**Protein abundance in pooled Synechocystis sp. PCC 6803 cells from a Hik33 experiment (1 to 417 of 2088)**

Cells of the unicellular cyanobacterium Synechocystis sp. PCC 6803 were sampled from an experiment on Hik33, a membrane histidine kinase that helps the cells sense stresses such as cold, high light and osmotic change. Proteins from all conditions of that experiment were measured together to give a single overall picture of what the cells contain.

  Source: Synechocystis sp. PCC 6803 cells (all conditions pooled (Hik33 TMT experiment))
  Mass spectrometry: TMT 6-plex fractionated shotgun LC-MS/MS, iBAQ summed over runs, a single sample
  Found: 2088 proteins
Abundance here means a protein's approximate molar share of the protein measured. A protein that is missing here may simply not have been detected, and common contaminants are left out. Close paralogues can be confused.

rank	symbol	protein id	protein name	amount (%)
1	cpcB	Q54714	C-phycocyanin beta subunit	8.5
2	apcA	Q01951	Allophycocyanin alpha chain	2.9
3	cpcA	Q54715	C-phycocyanin alpha subunit	2.8
4	petE	P21697	Plastocyanin	2.2
5	apcB	Q01952	Allophycocyanin beta chain	2
6	psaD	P19569	Photosystem I reaction center subunit II	1.9
7	cbbS	P54206	Ribulose bisphosphate carboxylase small subunit	1.7
8	cpcC1	P73203	Phycobilisome 32.1 kDa linker polypeptide, phycocyanin-associated, rod 1	1.5
9	fbaA	Q55664	Fructose-bisphosphate aldolase class 2	1.4
10	cbbL	P54205	Ribulose bisphosphate carboxylase large chain	1.3
11	tuf	P74227	Elongation factor Tu	1.3
12	glnB	Q55247	Nitrogen regulatory protein P-II	1.3
13	psaE	P12975	Photosystem I reaction center subunit IV	1.2
14	slr1198	slr1198	Rehydrin	1
15	cpcC2	P73204	Phycobilisome 32.1 kDa linker polypeptide, phycocyanin-associated, rod 2	1
16	sll1621	P73728	Peroxiredoxin sll1621	0.93
17	cpcD	P73202	Phycobilisome 8.9 kDa linker polypeptide, phycocyanin-associated, rod	0.93
18	sll1694	sll1694		0.91
19	petF	P27320	Ferredoxin-1	0.91
20	cpcG	P73093	Phycobilisome rod-core linker polypeptide CpcG	0.87
21	apcC	Q01950	Phycobilisome 7.8 kDa linker polypeptide, allophycocyanin-associated, core	0.82
22	slr2094	P73922	D-fructose 1,6-bisphosphatase class 2/sedoheptulose 1,7-bisphosphatase	0.79
23	ccmK1	P72760	Carboxysome shell protein CcmK1	0.79
24	groES	Q05971	Co-chaperonin GroES	0.76
25	sll1130	sll1130	Sll1130 protein	0.74
26	rplL	P23349	Large ribosomal subunit protein bL12	0.7
27	lexA	P73722	Transcription regulator LexA	0.69
28	rpsN	P48944	Small ribosomal subunit protein uS14	0.65
29	psaC	P32422	Photosystem I iron-sulfur center	0.65
30	pgk	P74421	Phosphoglycerate kinase	0.65
31	hup	P73418	DNA-binding protein HU	0.63
32	slr1963	P74102	Orange carotenoid-binding protein	0.63
33	prk	P37101	Phosphoribulokinase	0.58
34	groEL1	Q05972	Chaperonin GroEL 1	0.57
35	ilvC	P29107	Ketol-acid reductoisomerase (NADP(+))	0.57
36	atpA	P27179	ATP synthase subunit alpha	0.57
37	rplI	P42352	Large ribosomal subunit protein bL9	0.56
38	ssl2245	ssl2245	Ssl2245 protein	0.55
39	psaL	P37277	Photosystem I reaction center subunit XI	0.54
40	rpsP	P74410	Small ribosomal subunit protein bS16	0.53
41	ccmK2	P72761	Carboxysome shell protein CcmK2	0.52
42	psaA	P29254	Photosystem I P700 chlorophyll a apoprotein A1	0.51
43	rpsE	P73304	Small ribosomal subunit protein uS5	0.5
44	atpD	P26527	ATP synthase subunit beta	0.49
45	apcF	P74551	Allophycocyanin subunit beta-18	0.49
46	psbO	P10549	Photosystem II extrinsic protein O	0.49
47	sll1070	sll1070		0.48
48	gap2	P80505	Glyceraldehyde-3-phosphate dehydrogenase 2	0.48
49	slr1852	slr1852	Slr1852 protein	0.48
50	rpsJ	P74226	Small ribosomal subunit protein uS10	0.47
51	rpsQ	P73311	Small ribosomal subunit protein uS17	0.45
52	trxA	P52231	Thioredoxin	0.45
53	rplV	P73315	Large ribosomal subunit protein uL22	0.45
54	rpsL	P74230	Small ribosomal subunit protein uS12	0.43
55	psaF	P29256	Photosystem I reaction center subunit III	0.42
56	psbD	P09192	Photosystem II D2 protein	0.41
57	rplW	P73318	Large ribosomal subunit protein uL23	0.4
58	tsf	P74070	Elongation factor Ts	0.39
59	rpsI	P73293	Small ribosomal subunit protein uS9	0.38
60	apcD	P72870	Allophycocyanin subunit alpha-B	0.36
61	rps1A	P73530	Small ribosomal subunit protein bS1A	0.35
62	rpsG	P74229	Small ribosomal subunit protein uS7	0.33
63	psaB	P29255	Photosystem I P700 chlorophyll a apoprotein A2	0.33
64	acpP	P20804	Acyl carrier protein	0.33
65	rpsF	P73636	Small ribosomal subunit protein bS6	0.31
66	sll0359	sll0359	Sll0359 protein	0.31
67	rpmC	P73312	Large ribosomal subunit protein uL29	0.31
68	rplB	P73317	Large ribosomal subunit protein uL2	0.3
69	sodB	P77968	Superoxide dismutase [Fe]	0.29
70	petH	Q55318	Ferredoxin--NADP reductase	0.29
71	mrgA	P73321	Protein MrgA	0.29
72	rpsH	P73307	Small ribosomal subunit protein uS8	0.29
73	slr1859	slr1859	Anti-sigma factor antagonist	0.28
74	eno	P77972	Enolase	0.28
75	psbA2/psbA1	P16033	Photosystem II protein D1 2	0.28
76	rpmA	P74267	Large ribosomal subunit protein bL27	0.27
77	rplA	P36236	Large ribosomal subunit protein uL1	0.27
78	psbB	P05429	Photosystem II CP47 reaction center protein	0.26
79	groEL2	P22034	Chaperonin GroEL 2	0.26
80	rplM	P73294	Large ribosomal subunit protein uL13	0.25
81	rplC	P73320	Large ribosomal subunit protein uL3	0.25
82	glnA	P77961	Glutamine synthetase	0.25
83	dnaK2	P22358	Chaperone protein DnaK2	0.25
84	ssr2998	ssr2998		0.24
85	rbpA	Q57014	Putative RNA-binding protein RbpA	0.24
86	slr0447	slr0447		0.24
87	rplD	P73319	Large ribosomal subunit protein uL4	0.24
88	rplX	P73309	Large ribosomal subunit protein uL24	0.23
89	rpsM	P73299	Small ribosomal subunit protein uS13	0.23
90	psaK2	P74564	Photosystem I reaction center subunit PsaK 2	0.23
91	rplF	P73306	Large ribosomal subunit protein uL6	0.22
92	rplJ	P23350	Large ribosomal subunit protein uL10	0.22
93	rplU	P74266	Large ribosomal subunit protein bL21	0.22
94	ssl2874	P74607	Putative regulatory protein ssl2874	0.22
95	fusA	P28371	Elongation factor G 1	0.22
96	rplQ	P73296	Large ribosomal subunit protein bL17	0.21
97	frr	P74456	Ribosome-recycling factor	0.21
98	ahcY	P74008	Adenosylhomocysteinase	0.2
99	ndk	P74494	Nucleoside diphosphate kinase	0.2
100	psbE	P09190	Cytochrome b559 subunit alpha	0.2
101	gpx2	P73824	Hydroperoxy fatty acid reductase Gpx2	0.2
102	slr1251	P73789	Peptidyl-prolyl cis-trans isomerase slr1251	0.2
103	ssr1528	ssr1528	Ssr1528 protein	0.2
104	rplE	P73308	Large ribosomal subunit protein uL5	0.2
105	rpsC	P73314	Small ribosomal subunit protein uS3	0.2
106	argG	P77973	Argininosuccinate synthase	0.19
107	sll0822	sll0822	Sll0822 protein	0.19
108	slr1722	slr1722		0.19
109	rpmE	P73292	Large ribosomal subunit protein bL31	0.19
110	rpsB	P74071	Small ribosomal subunit protein uS2	0.19
111	adk1	P73302	Adenylate kinase 1	0.18
112	rplS	P36239	Large ribosomal subunit protein bL19	0.18
113	rplN	P73310	Large ribosomal subunit protein uL14	0.18
114	rplK	P36237	Large ribosomal subunit protein uL11	0.18
115	rpmG	P48958	Large ribosomal subunit protein bL33	0.18
116	psbC	P09193	Photosystem II CP43 reaction center protein	0.17
117	rpmB	P72851	Large ribosomal subunit protein bL28	0.17
118	slr1761	slr1761		0.17
119	sll1559	sll1559	Soluble hydrogenase 42 kD subunit	0.17
120	gnd	P52208	6-phosphogluconate dehydrogenase, decarboxylating	0.17
121	slr1513	P73954	Membrane-associated protein slr1513	0.17
122	apcE	Q55544	Phycobiliprotein ApcE	0.17
123	sll1106	sll1106	Sll1106 protein	0.16
124	rpsD	P48939	Small ribosomal subunit protein uS4	0.16
125	rpsK	P73298	Small ribosomal subunit protein uS11	0.15
126	rpsO	P72866	Small ribosomal subunit protein uS15	0.15
127	slr1854	slr1854	Slr1854 protein	0.15
128	sll1318	sll1318	Sll1318 protein	0.15
129	rpiA	Q55766	Ribose-5-phosphate isomerase A	0.15
130	hemL	Q55665	Glutamate-1-semialdehyde 2,1-aminomutase	0.15
131	clpP1	P54416	ATP-dependent Clp protease proteolytic subunit 1	0.14
132	sll0576	sll0576	HrEpiB	0.14
133	cysC	P72940	Probable adenylyl-sulfate kinase	0.14
134	sll0227	P72704	Probable peptidyl-prolyl cis-trans isomerase sll0227	0.14
135	atpC	P26533	ATP synthase epsilon chain	0.14
136	rpoA	P73297	DNA-directed RNA polymerase subunit alpha	0.14
137	slr1020	slr1020		0.14
138	psb27	P74367	Photosystem II lipoprotein Psb27	0.13
139	pnp	P72659	Polyribonucleotide nucleotidyltransferase	0.13
140	slr0947	slr0947	[2012718 - 2013482] 3573470 bases	0.13
141	psb28	Q55356	Photosystem II reaction center Psb28 protein	0.13
142	nrtA	P73452	Nitrate/nitrite binding protein NrtA	0.13
143	ilvD	P74689	Dihydroxy-acid dehydratase	0.13
144	sll1665	sll1665	Sll1665 protein	0.13
145	rplO	P73303	Large ribosomal subunit protein uL15	0.12
146	psbV	Q55013	Photosystem II extrinsic protein V	0.12
147	glgC	P52415	Glucose-1-phosphate adenylyltransferase	0.12
148	metK	P72871	S-adenosylmethionine synthase	0.12
149	psbU	Q55332	Photosystem II extrinsic protein U	0.12
150	ppa	P80507	Inorganic pyrophosphatase	0.11
151	chr1_98563	chr1_98563	[2216136 - 2216393] 3573470 bases	0.11
152	rplT	P48957	Large ribosomal subunit protein bL20	0.11
153	drgA	Q55233	Protein DrgA	0.11
154	dapL	Q55828	LL-diaminopimelate aminotransferase	0.11
155	rpe	P74061	Ribulose-phosphate 3-epimerase	0.11
156	sll0680	sll0680		0.11
157	sll1212	sll1212		0.11
158	slr0193	slr0193	RNA-binding protein	0.11
159	ssr1600	ssr1600	Ssr1600 protein	0.11
160	rpsR	P48946	Small ribosomal subunit protein bS18	0.11
161	sll1951	P73817	S-layer protein	0.11
162	ccmK4	P73407	Carboxysome shell protein CcmK4	0.11
163	tig	Q55511	Trigger factor	0.11
164	serA	P73821	D-3-phosphoglycerate dehydrogenase	0.1
165	hpf	P74518	Ribosome hibernation promotion factor	0.1
166	hliD	P72932	High light-inducible protein HliD	0.1
167	sll1785	sll1785	Sll1785 protein	0.1
168	ssr2061	P73492	Probable glutaredoxin ssr2061	0.1
169	slr1855	slr1855	Slr1855 protein	0.1
170	lpdA	P72740	Dihydrolipoyl dehydrogenase	0.099
171	sll0588	sll0588	Sll0588 protein	0.098
172	petC2	P26290	Cytochrome b6-f complex iron-sulfur subunit 2	0.098
173	rpsS	P73316	Small ribosomal subunit protein uS19	0.097
174	slr0552	slr0552	Slr0552 protein	0.097
175	slr0476	slr0476	Slr0476 protein	0.096
176	sll1891	sll1891	Sll1891 protein	0.094
177	rpoC2	P73334	DNA-directed RNA polymerase subunit beta'	0.093
178	rplY	P73289	Large ribosomal subunit protein bL25	0.092
179	slr1590	slr1590	Slr1590 protein	0.092
180	sll0293	sll0293	Sll0293 protein	0.092
181	sll0051	sll0051	Sll0051 protein	0.091
182	slr1600	slr1600	Slr1600 protein	0.09
183	tal	P72797	Transaldolase	0.09
184	petA	P26287	Cytochrome f	0.087
185	ndhM	P74338	NAD(P)H-quinone oxidoreductase subunit M	0.087
186	slr0001	slr0001	Slr0001 protein	0.086
187	slr0537	Q55480	Uncharacterized sugar kinase slr0537	0.085
188	slr0483	slr0483	Slr0483 protein	0.085
189	sll5075	sll5075	Sll5075 protein	0.085
190	hemB	P77969	Delta-aminolevulinic acid dehydratase	0.082
191	sll0781	sll0781	Sll0781 protein	0.081
192	sll1771	sll1771	Sll1771 protein	0.079
193	rpoB	P77965	DNA-directed RNA polymerase subunit beta	0.078
194	ftsZ	P73456	Cell division protein FtsZ	0.078
195	rpsT	P73336	Small ribosomal subunit protein bS20	0.076
196	slr2025	slr2025	Slr2025 protein	0.076
197	slr0924	slr0924	Slr0924 protein	0.076
198	slr1853	slr1853	Slr1853 protein	0.075
199	rplR	P73305	Large ribosomal subunit protein uL18	0.075
200	sll0020	sll0020		0.074
201	sat	P74241	Sulfate adenylyltransferase	0.074
202	slr0244	slr0244	Slr0244 protein	0.074
203	slr1828	slr1828		0.071
204	sll0529	sll0529	Sll0529 protein	0.071
205	rpmI	P48959	Large ribosomal subunit protein bL35	0.07
206	ndhK1	P19050	NAD(P)H-quinone oxidoreductase subunit K 1	0.07
207	slr1934	slr1934		0.07
208	atpG	P17253	ATP synthase gamma chain	0.069
209	hemC	P73660	Porphobilinogen deaminase	0.069
210	slr1400	slr1400	histidine kinase	0.069
211	folE	Q55759	GTP cyclohydrolase 1	0.068
212	sll0430	sll0430		0.067
213	ndhI	P26525	NAD(P)H-quinone oxidoreductase subunit I	0.067
214	sll1784	sll1784	Sll1784 protein	0.066
215	asd	Q55512	Aspartate-semialdehyde dehydrogenase	0.066
216	sll1873	sll1873	Sll1873 protein	0.066
217	ssl2595	ssl2595	Ssl2595 protein	0.066
218	rps1b	P74142	Small ribosomal subunit protein bS1B	0.065
219	sll1837	sll1837	Sll1837 protein	0.064
220	slr0148	slr0148	Ferredoxin	0.064
221	fabG	P73574	3-oxoacyl-[acyl-carrier-protein] reductase	0.064
222	chlI	P51634	Magnesium-chelatase subunit ChlI	0.064
223	slr1847	P73057	Nucleoid-associated protein slr1847	0.064
224	ssb	Q55499	Single-stranded DNA-binding protein 1	0.064
225	sll0577	sll0577	Sll0577 protein	0.063
226	slr0435	slr0435		0.062
227	slr1619	slr1619	Slr1619 protein	0.062
228	slr0172	slr0172		0.062
229	rpsU	P48949	Small ribosomal subunit protein bS21	0.061
230	tpiA	Q59994	Triosephosphate isomerase	0.06
231	sll0230	P72699	UPF0045 protein sll0230	0.06
232	slr2123	slr2123	D-isomer specific 2-hydroxyacid dehydrogenase family	0.059
233	slr0898	slr0898		0.059
234	ftrV	Q55781	Ferredoxin-thioredoxin reductase, variable chain	0.059
235	sll5034	sll5034	Sll5034 protein	0.059
236	efp	Q55119	Elongation factor P	0.059
237	slr1512	slr1512	Slr1512 protein	0.058
238	aspS	P73851	Aspartate--tRNA(Asp/Asn) ligase	0.057
239	purB	P74384	Adenylosuccinate lyase	0.057
240	clpP3	P74467	Probable ATP-dependent Clp protease proteolytic subunit 3	0.057
241	sll1536	sll1536		0.057
242	hemF	P72848	Oxygen-dependent coproporphyrinogen-III oxidase	0.057
243	hemE	P54224	Uroporphyrinogen decarboxylase	0.056
244	rplP	P73313	Large ribosomal subunit protein uL16	0.056
245	por	Q59987	Light-dependent protochlorophyllide reductase	0.056
246	gcvH	P73560	Glycine cleavage system H protein	0.056
247	cpcT	P74371	Chromophore lyase CpcT/CpeT	0.056
248	pgi	P52983	Glucose-6-phosphate isomerase	0.056
249	dnaN	P72856	Beta sliding clamp	0.055
250	rpoC1	P74177	DNA-directed RNA polymerase subunit gamma	0.055
251	sll0726	sll0726		0.055
252	slr0049	Q55131	Carboxyaminopropylagmatine dehydrogenase	0.055
253	gatA	P73558	Glutamyl-tRNA(Gln) amidotransferase subunit A	0.055
254	slr0743	slr0743		0.054
255	sll1009	sll1009		0.054
256	sll0408	Q55118	Putative thylakoid lumen peptidyl-prolyl cis-trans isomerase sll0408	0.054
257	sll0039	sll0039	CheY subfamily	0.054
258	cysK	P73410	Cysteine synthase	0.054
259	argZ	P74535	Bifunctional arginine dihydrolase/ornithine cyclodeaminase ArgZ	0.053
260	sll5080	sll5080	Non-heme chloroperoxidase	0.053
261	fusB	P74228	Elongation factor G 2	0.053
262	carB	Q55756	Carbamoyl phosphate synthase large chain	0.053
263	rpmH	Q55004	Large ribosomal subunit protein bL34	0.053
264	sll0934	sll0934		0.053
265	slr1160	slr1160	Slr1160 protein	0.051
266	clpB2	P74361	Chaperone protein ClpB 2	0.051
267	ndhO	P74771	NAD(P)H-quinone oxidoreductase subunit O	0.051
268	slr1139	P73263	Thioredoxin-like protein slr1139	0.051
269	sll1298	P73163	Putative carboxymethylenebutenolidase	0.051
270	sll1307	sll1307	Sll1307 protein	0.051
271	zwf	P73411	Glucose-6-phosphate 1-dehydrogenase	0.05
272	atpH	P27180	ATP synthase subunit delta	0.05
273	slr1220	slr1220	Slr1220 protein	0.05
274	slr1841	slr1841	Slr1841 protein	0.05
275	bfrA	P24602	Bacterial ferritin	0.049
276	leuD	P74207	3-isopropylmalate dehydratase small subunit	0.049
277	ilvH	Q55141	Acetolactate synthase small subunit	0.048
278	pepA	P73971	Probable cytosol aminopeptidase	0.048
279	glgB	P52981	1,4-alpha-glucan branching enzyme GlgB	0.048
280	sll1830	sll1830	Sll1830 protein	0.048
281	cpcS1	P73747	Chromophore lyase CpcS/CpeS 1	0.048
282	slr1128	P72655	Uncharacterized protein slr1128	0.047
283	purH	P74741	Bifunctional purine biosynthesis protein PurH	0.047
284	atpF	P27181	ATP synthase subunit b	0.047
285	slr0006	slr0006	L-threonylcarbamoyladenylate synthase	0.046
286	slr1540	slr1540	UDP-glucose 4-epimerase	0.046
287	rpmF	P73014	Large ribosomal subunit protein bL32	0.046
288	icd	P80046	Isocitrate dehydrogenase [NADP]	0.046
289	slr0559	slr0559		0.045
290	leuB	P73960	3-isopropylmalate dehydrogenase	0.045
291	sll1186	sll1186	Sll1186 protein	0.045
292	slr2070	slr2070	Slr2070 protein	0.045
293	sll1721	sll1721		0.045
294	glyA	P77962	Serine hydroxymethyltransferase	0.045
295	fabF	P73283	3-oxoacyl-[acyl-carrier-protein] synthase 2	0.044
296	slr1908	slr1908	Slr1908 protein	0.044
297	sll0422	P74383	Isoaspartyl peptidase/L-asparaginase	0.044
298	slr1367	slr1367		0.044
299	slr1195	slr1195	Slr1195 protein	0.043
300	purQ	Q55843	Phosphoribosylformylglycinamidine synthase subunit PurQ	0.043
301	cpcL	P74625	Photosystem I-associated linker protein CpcL	0.043
302	pyrH	P74457	Uridylate kinase	0.043
303	slr7094	slr7094	Slr7094 protein	0.043
304	sll0320	sll0320		0.043
305	fda	P74309	Fructose-bisphosphate aldolase class 1	0.043
306	sll0381	sll0381	Sll0381 protein	0.042
307	ssl0352	ssl0352	Ssl0352 protein	0.042
308	dnaK1	Q55154	Chaperone protein dnaK1	0.042
309	purA	P73290	Adenylosuccinate synthetase	0.042
310	sll1762	sll1762	Sll1762 protein	0.042
311	sll1680	sll1680	peptide-methionine (R)-S-oxide reductase	0.041
312	sll1305	sll1305	Sll1305 protein	0.041
313	futA2	Q55835	Iron uptake protein A2	0.041
314	slr1970	slr1970	Slr1970 protein	0.041
315	slr0039	Q55458	Uncharacterized protein slr0039	0.041
316	grpE	Q59978	Protein GrpE	0.041
317	slr0923	Q55385	Probable small ribosomal subunit protein cS23	0.041
318	sll5079	sll5079	Sll5079 protein	0.041
319	sll1530	sll1530	Sll1530 protein	0.041
320	slr1140	slr1140	3-amino-5-hydroxybenzoic acid synthase	0.041
321	sll1841	sll1841		0.041
322	gltS	P55038	Ferredoxin-dependent glutamate synthase 2	0.04
323	sll1654	P72817	Universal stress protein Sll1654	0.04
324	ycf48	P73069	Photosystem II assembly lipoprotein Ycf48	0.04
325	slr1161	slr1161	Slr1161 protein	0.04
326	slr1763	slr1763	Slr1763 protein	0.04
327	argC	P54899	N-acetyl-gamma-glutamyl-phosphate reductase	0.04
328	leuS	P73274	Leucine--tRNA ligase	0.04
329	fur	P74739	Ferric uptake regulation protein	0.04
330	cynS	Q55367	Cyanate hydratase	0.039
331	ccmM	P72758	Carboxysome assembly protein CcmM	0.039
332	glyQ	Q55716	Glycine--tRNA ligase alpha subunit	0.039
333	katG	P73911	Catalase-peroxidase	0.039
334	slr1299	slr1299	UDP-glucose 6-dehydrogenase	0.039
335	slr0600	slr0600	Slr0600 protein	0.039
336	slr1034	P73145	Thylakoid-associated single-stranded DNA-binding protein slr1034	0.039
337	argH	P73257	Argininosuccinate lyase	0.038
338	argJ	P74122	Arginine biosynthesis bifunctional protein ArgJ	0.038
339	slr2124	slr2124	Short-chain alcohol dehydrogenase family	0.038
340	sll1338	sll1338	Sll1338 protein	0.038
341	sll1663	sll1663	Sll1663 protein	0.037
342	serS	P73201	Serine--tRNA ligase	0.037
343	clpP2	Q59993	ATP-dependent Clp protease proteolytic subunit 2	0.037
344	ilvE	P54691	Probable branched-chain-amino-acid aminotransferase	0.037
345	argF	Q55497	Ornithine carbamoyltransferase	0.036
346	pyk2	P73534	Pyruvate kinase 2	0.036
347	slr1234	P73481	Uncharacterized HIT-like protein slr1234	0.036
348	carA	P74587	Carbamoyl phosphate synthase small chain	0.036
349	sll1188	sll1188	Sll1188 protein	0.036
350	murE	Q55469	UDP-N-acetylmuramoyl-L-alanyl-D-glutamate--2,6-diaminopimelate ligase	0.035
351	apt	P73935	Adenine phosphoribosyltransferase	0.035
352	slr0453	P74690	Probable phosphoketolase	0.035
353	slr1751	slr1751		0.035
354	ndhJ	P19125	NAD(P)H-quinone oxidoreductase subunit J	0.034
355	sll0067	sll0067		0.034
356	ndhG	P26523	NAD(P)H-quinone oxidoreductase chain 6	0.034
357	ndhH	P27724	NAD(P)H-quinone oxidoreductase subunit H	0.034
358	chlP	Q55087	Geranylgeranyl diphosphate reductase	0.034
359	bipA	P72749	Large ribosomal subunit assembly factor BipA	0.034
360	aspC	Q55128	Aspartate aminotransferase	0.034
361	sll0245	sll0245		0.033
362	pdxJ	P72776	Pyridoxine 5'-phosphate synthase	0.033
363	clpR	P74466	Putative ATP-dependent Clp protease proteolytic subunit-like	0.033
364	hisA	P74561	1-(5-phosphoribosyl)-5-[(5-phosphoribosylamino)methylideneamino] imidazole-4-carboxamide isomerase	0.033
365	ycf4	P72705	Photosystem I assembly protein Ycf4	0.033
366	sll0755	Q55624	Putative peroxiredoxin sll0755	0.033
367	aroC	P23353	Chorismate synthase	0.032
368	arsC	P74313	Glutaredoxin arsenate reductase	0.032
369	slr1205	slr1205	Ferredoxin component	0.032
370	gatB	P74215	Aspartyl/glutamyl-tRNA(Asn/Gln) amidotransferase subunit B	0.032
371	sll1835	sll1835	Sll1835 protein	0.032
372	sll1514	sll1514		0.032
373	glgA2	P72623	Probable glycogen synthase 2	0.032
374	sll1213	sll1213		0.032
375	slr1958	slr1958	Slr1958 protein	0.031
376	dapB	P72642	4-hydroxy-tetrahydrodipicolinate reductase	0.031
377	sll0395	sll0395	phosphoglycerate mutase (2,3-diphosphoglycerate-dependent)	0.031
378	futA1	P72827	Iron uptake protein A1	0.031
379	metG	Q55729	Methionine--tRNA ligase	0.031
380	dapF	P74667	Diaminopimelate epimerase	0.031
381	sll1757	sll1757	Sll1757 protein	0.031
382	thiC	Q55894	Phosphomethylpyrimidine synthase	0.031
383	purL	P72644	Phosphoribosylformylglycinamidine synthase subunit PurL	0.031
384	slr1124	slr1124		0.031
385	trpE	P20170	Anthranilate synthase component 1	0.031
386	pheT	P74296	Phenylalanine--tRNA ligase beta subunit	0.031
387	sll0413	sll0413	Sll0413 protein	0.031
388	slr0695	slr0695	Slr0695 protein	0.03
389	vipp1	Q55707	Membrane-associated protein Vipp1	0.03
390	sll0064	sll0064	Sll0064 protein	0.03
391	sll1314	sll1314		0.03
392	sll1892	sll1892	Sll1892 protein	0.03
393	slr1097	slr1097	Slr1097 protein	0.03
394	sll1027	sll1027		0.03
395	slr0909	slr0909	Slr0909 protein	0.03
396	atpF2	P27183	ATP synthase subunit b'	0.03
397	mtnA	P74497	Methylthioribose-1-phosphate isomerase	0.03
398	opcA	P73720	Putative OxPP cycle protein OpcA	0.03
399	slr6039	slr6039	Slr6039 protein	0.03
400	sll0180	sll0180	Sll0180 protein	0.03
401	proS	P73942	Proline--tRNA ligase	0.029
402	infB	P72689	Translation initiation factor IF-2	0.029
403	slr1900	slr1900	Slr1900 protein	0.029
404	sll0735	sll0735	Sll0735 protein	0.029
405	slr1794	slr1794	Slr1794 protein	0.029
406	ftsH2	Q55700	ATP-dependent zinc metalloprotease FtsH 2	0.029
407	trpS	P73655	Tryptophan--tRNA ligase	0.028
408	gyrA	Q55738	DNA gyrase subunit A	0.028
409	slr1659	slr1659	Slr1659 protein	0.028
410	sll0518	sll0518	Sll0518 protein	0.028
411	slr1982	slr1982	CheY subfamily	0.028
412	slr1409	P73594	WD repeat-containing protein slr1409	0.028
413	slr1322	P74002	Metalloprotease slr1322	0.028
414	ftsH3	P72991	ATP-dependent zinc metalloprotease FtsH 3	0.028
415	yidC	P74155	Membrane protein insertase YidC	0.028
416	glmS	P72720	Glutamine--fructose-6-phosphate aminotransferase [isomerizing]	0.028
417	prs	Q55848	Ribose-phosphate pyrophosphokinase	0.028

The light-harvesting phycobilisome dominates: phycocyanin and allophycocyanin subunits and their linker polypeptides lead the list. Close behind are photosystem I subunits, plastocyanin, ferredoxin and Calvin cycle enzymes including both Rubisco subunits, phosphoribulokinase and the bifunctional fructose/sedoheptulose bisphosphatase, alongside carboxysome shell proteins. Because conditions were pooled, these levels are an average over the whole experiment rather than any single growth state.